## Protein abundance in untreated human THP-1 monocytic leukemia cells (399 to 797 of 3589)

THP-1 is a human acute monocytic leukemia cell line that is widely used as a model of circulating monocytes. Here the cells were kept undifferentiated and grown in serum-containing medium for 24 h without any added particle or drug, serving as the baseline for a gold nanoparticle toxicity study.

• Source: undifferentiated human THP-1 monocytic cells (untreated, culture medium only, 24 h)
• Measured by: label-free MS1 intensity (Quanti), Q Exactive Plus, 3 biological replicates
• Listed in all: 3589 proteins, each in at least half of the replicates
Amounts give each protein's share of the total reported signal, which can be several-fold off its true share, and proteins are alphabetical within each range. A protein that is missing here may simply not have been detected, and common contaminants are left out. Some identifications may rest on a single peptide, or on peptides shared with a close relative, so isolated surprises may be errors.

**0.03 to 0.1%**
• ABCE1
• ACADVL
• ADAR
• AIMP1
• AKR7A2/AKR7L/AKR7A3
• ALDH9A1
• ALYREF
• ANKK1/SYK/ZAP70
• ANP32A/ANP32CP/ANP32D
• ANP32B
• ANP32E
• ANPEP
• ANXA11
• ANXA4
• API5
• APOBR
• ARCN1
• ARHGAP1
• ARHGAP4
• ARHGEF1
• ATP1B3
• ATP5PD
• ATP6V1E1/ATP6V1E2
• BSG
• BST1
• CAD/CPS1
• CAND1/CAND2
• CAPN1
• CAPN2
• CAPNS1/CAPNS2
• CBX5
• CDC37
• CHI3L1
• CHORDC1
• CKAP4
• CMPK1
• CNN2/CNN3
• COPG1
• CORO7
• COX4I1
• COX5A
• CPNE1
• CRKL
• CSTB
• CTNND1
• CYC1
• DBNL
• DDB1
• DDX1
• DDX39B
• DDX3X
• DECR1
• DLD
• DOCK2
• DOCK8/DOCK7
• E5RHH8 DBIRD complex subunit KIAA1967
• EIF2S2
• EIF2S3B/EIF2S3
• EIF3A
• EIF3B
• EIF3G
• EIF4A2
• EIF4A3
• ERH
• ERLIN2
• ERP44
• ESD
• ETFA
• FARSB
• FDPS
• FEN1
• FUBP3
• G3BP1
• GART
• GCN1L_HUMAN Translational activator GCN1
• GMPS
• GNAI1/GNAI2
• GOT2
• GRN
• GSR
• GSTM3
• GTF2I
• HDGF
• HMGA1
• HNRNPDL
• HNRNPR
• HNRNPUL1
• HP1BP3
• HPRT1
• HSD17B12
• HSP71_HUMAN Heat shock 70 kDa protein 1A/1B
• HUWE1
• INPP5D
• IPO7
• IRF2BP2/IRF2BPL
• KIF13B
• LASP1
• LGALS3
• LRRC47
• LYPLA1
• MESD
• MTA2
• MTPN
• MYO18A
• MYO1F
• MYO1G/MYO1D
• NACA
• NAP1L1
• NNT
• NPEPPS
• NUCB2
• NUDC
• NUDT21
• NUMA1
• PAK2/PAK3
• PCBP1
• PCNA
• PDHB
• PHB1
• PHB2
• PRDX4
• PRDX5
• PREP
• PRPF19
• PRPF8
• PSMA4
• PSMA6
• PSMB2
• PSMB8
• PSMC1
• PSMC3
• PSMC4
• PSMC6
• PSMD2
• PSMD3
• PSMD6
• QARS1
• RAB14
• RARS1
• RBBP4
• RBM12
• RBM14
• RFC5
• RHOG
• RNASET2/PDE4B
• RPL15
• RPL22/RPL22L1
• RPL23
• RPL26L1/RPL26
• RPL31
• RPL35
• RPL38
• RPL8
• RPS17/CD109
• RPS28
• RPS6
• S100A11
• S100A6
• SARS1
• SDHA
• SEC22B
• SERPINB1
• SERPINH1
• SLC25A5
• SLIRP
• SMAP2
• SMC2
• SNRNP70
• SNRPB/SNRPN
• SNX3
• SPN
• SPTBN1/SPTBN2
• SRP72
• SRP9
• SRRM2
• SRRT/PLEKHG4
• SSRP1
• STT3A
• SUPT16H
• TFB1M
• TMED10
• TMPO
• TNPO1
• TOP1/TOP1MT
• TPP1
• TRIM25
• TUBB6
• TYMP
• U2AF2
• UBE2L3
• UGGT1/UGGT2
• UGP2
• UPF1
• USO1/SYN2/SYN3
• VAMP8
• VASP
• VCL
• VDAC2
• XPO1
• XRN2
• YWHAG

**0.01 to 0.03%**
• ABRACL
• ACAT2
• ACIN1
• ADSL
• ADSS2/ADSS1
• AGPS
• AKR1A1
• ALDH16A1
• ALDH18A1
• ALDOC
• ARF1/ARF3/ARF5
• ARPC5
• ATL3
• ATP5F1C
• ATP5MG
• ATP5PB
• ATXN10
• B2M
• BASP1
• BCLAF1
• C1QBP
• CALU
• CBL
• CCDC43
• CDC5L
• CENPK
• CLIC4/PIP
• CLINT1
• CNDP2
• CORO1C
• COX5B
• CPT2
• CSDE1
• CSK/MATK
• CSRP1
• CTSB
• CTSZ
• CYCS
• DCPS
• DDX18
• DDX21
• DDX42
• DDX46
• DDX6
• DEK
• DIAPH1
• DNAJA1
• DNPH1
• DTYMK
• EDC4
• EIF3D
• EIF3F
• EIF3I
• EIF3J
• EIF4E/EIF4E1B
• EIF4G2
• EIF4H
• EIF5
• ELMO2
• ELOB
• EPB41L2
• ERAP1
• ESYT2
• ETF1
• EWSR1
• FAH
• FBL/FBLL1
• FKBP1A
• FLNB
• GAA
• GALK1
• GRK2/GRK3
• HADH
• HARS1
• HDLBP
• HERPUD1/NEDD8
• HLA-DRA
• HMGB3
• HMGN2
• HNRNPH3
• HNRNPUL2
• HSPA4L
• IGF2R
• ITGAL
• J3QLL0 Importin subunit alpha-2
• K6PL_HUMAN 6-phosphofructokinase, liver type
• KIF5B/KIF5A/KIF5C
• KYNU
• LBR
• LDAH
• LMAN1
• LRIG3
• LRRFIP1
• MANF
• MAP4
• ME2
• MNDA
• MVP
• NAPA/NAPB
• NAXE
• NCF4
• NDUFS1
• NOP56
• NOP58
• NRDC
• NSUN2
• NUCKS1
• NUP93
• OTUB1
• P3H1/P3H2
• PACSIN2
• PDS5B
• PFDN2
• PLCG2
• PLEK
• PMPCA
• POLD1
• PPA1
• PPCS
• PRMT1/PRMT8
• PRTN3
• PSIP1
• PSMA2
• PSMA3
• PSMB4
• PSMC5
• PSMD1
• PSMD12
• PSMD4/PIPSL
• PSPC1
• RAB11A/RAB11B/RAB25
• RABGGTA
• RAC1/RAC3
• RANGAP1
• RBM25
• RBMX/RBMXL2
• RCN1
• RPL14
• RPL21
• RPL32
• RPL36
• RPS15A
• RPS21
• RPS26/RPS26P11
• RSL1D1
• SARNP
• SCCPDH
• SEC16A
• SEC63
• SEPTIN2
• SEPTIN7
• SF1
• SF3A3
• SGTA
• SH3BGRL3
• SLC25A1
• SMARCA5
• SNRPA1
• SNRPD3
• SNU13
• SNX2
• SON
• SRP68
• SRSF10/SRSF12
• SSBP1
• STAT1
• STXBP2
• SUCLG2
• SWAP70
• TARDBP
• TBCE/CHTF18
• TCEA1/TCEA2
• TDRD7
• THRAP3
• TMED9
• TMEM43
• TMX1
• TOP2A
• TOP2B
• TPD52L2
• TPM4
• TRA2B
• TTLL12
• TUBA4A
• TXNDC12
• UBA2
• UBE2I
• UBE2K
• UBTF
• UCHL5
• UFC1
• UMPS
• UQCRFS1/UQCRFS1P1
• USP14
• VAV1
• VIM/DES/PRPH
• VPS35
• YWHAH